Canis lupus APP (Amyloid-beta A4 protein)

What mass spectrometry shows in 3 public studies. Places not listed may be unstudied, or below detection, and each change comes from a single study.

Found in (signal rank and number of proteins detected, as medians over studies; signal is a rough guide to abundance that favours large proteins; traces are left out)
- cerebrospinal fluid  #190 of 1000 (1 study)
- endothelial colony-forming cells  #3100 of 7200 (1 study)

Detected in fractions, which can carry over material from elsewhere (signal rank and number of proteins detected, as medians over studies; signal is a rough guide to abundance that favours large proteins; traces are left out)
- cerebrospinal fluid, SEC fraction 5  #120 of 1200 (1 study)
- cerebrospinal fluid, depleted of abundant proteins  #190 of 1100 (1 study)
- cerebrospinal fluid, SEC fraction 4  #280 of 1100 (1 study)

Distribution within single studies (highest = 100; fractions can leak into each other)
- fractions of cerebrospinal fluid: SEC fraction 5 100, whole 73, depleted of abundant proteins 61, SEC fraction 4 28, down to extracellular vesicles 8

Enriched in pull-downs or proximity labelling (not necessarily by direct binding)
- claudin 10b pull-down vs GFP alone, in anti-GFP pull-downs from MDCK-C7 cells expressing tagged human claudins or GFP: 2.7-fold (n=4)
- claudin 14 pull-down vs GFP alone, in anti-GFP pull-downs from MDCK-C7 cells expressing tagged human claudins or GFP: 2.5-fold (n=4)
- claudin 15 pull-down vs GFP alone, in anti-GFP pull-downs from MDCK-C7 cells expressing tagged human claudins or GFP: 2.4-fold (n=4)
- claudin 18.2 pull-down vs GFP alone, in anti-GFP pull-downs from MDCK-C7 cells expressing tagged human claudins or GFP: 2.1-fold (n=4)

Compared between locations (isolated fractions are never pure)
- SEC fraction 3 (EV-enriched) vs intact CSF, in pooled cerebrospinal fluid from dogs: 6.6-fold lower (n=3)
- SEC fraction 3 vs SEC fraction 4, in pooled cerebrospinal fluid from dogs: 3.9-fold lower (n=3)
- SEC fraction 3 vs SEC fraction 5, in pooled cerebrospinal fluid from dogs: 13-fold lower (n=3)